== Concanamycin A versus DMSO in vps27-deleted Saccharomyces cerevisiae grown with added leucine: whole-cell metabolites ==

Budding yeast lacking VPS27, an ESCRT-0 component needed to sort cargo such as plasma-membrane transporters into multivesicular bodies, were grown in synthetic dextrose medium supplemented with leucine. They were treated with concanamycin A, which inhibits the vacuolar H+-ATPase and thereby vacuolar amino acid storage, or with DMSO. Polar metabolites were profiled by GC-MS after silylation.

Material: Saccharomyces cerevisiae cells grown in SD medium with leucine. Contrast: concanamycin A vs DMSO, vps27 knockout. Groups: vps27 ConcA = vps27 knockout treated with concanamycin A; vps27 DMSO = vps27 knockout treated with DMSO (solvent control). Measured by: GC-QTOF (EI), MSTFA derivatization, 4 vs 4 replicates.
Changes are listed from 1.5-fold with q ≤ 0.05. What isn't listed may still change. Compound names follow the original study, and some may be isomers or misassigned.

Of 76 compounds tested, 4 were higher and 6 lower in “vps27 ConcA” than in “vps27 DMSO”.

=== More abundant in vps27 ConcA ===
Putrescine	11×, 4/4 agree, q=0.01
Threitol	2.1×, 4/4 agree, q=0.006
Fumaric acid	1.7×, 4/4 agree, q=0.01
Malic acid	1.7×, 4/4 agree, q=0.02

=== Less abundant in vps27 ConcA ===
Inosine	8.7×, 4/4 agree, q=0.002
Tryptophan	3.9×, 4/4 agree, q=0.05
3-Phosphoglyceric acid	2.8×, 4/4 agree, q=0.02
2-Oxoglutaric acid	2.8×, 4/4 agree, q=0.002
Pyruvic acid	2.1×, 4/4 agree, q=0.05
Serine	1.5×, 4/4 agree, q=0.04

Putrescine rises strongly and fumarate and malate increase, whereas inosine, tryptophan and several central carbon intermediates (3-phosphoglycerate, 2-oxoglutarate, pyruvate) decrease. Part of this pattern also separates the untreated vps27 mutant from untreated wild-type and gem1 cells, so the baseline of this mutant contributes to the contrast.